Os05g0337400, Os05g0337400 protein, Oryza sativa

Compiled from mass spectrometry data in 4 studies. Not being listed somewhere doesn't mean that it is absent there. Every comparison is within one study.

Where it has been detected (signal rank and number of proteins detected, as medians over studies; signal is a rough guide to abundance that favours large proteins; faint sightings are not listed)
• shoot; #1400 of 4300 (1 study)
• shoot (Oryza sativa with Rhizoctonia solani); #1400 of 4300 (1 study)
• seedling; #1600 of 4200 (1 study)
• leaf; #3500 of 8900 (2 studies, 1900 to 5200)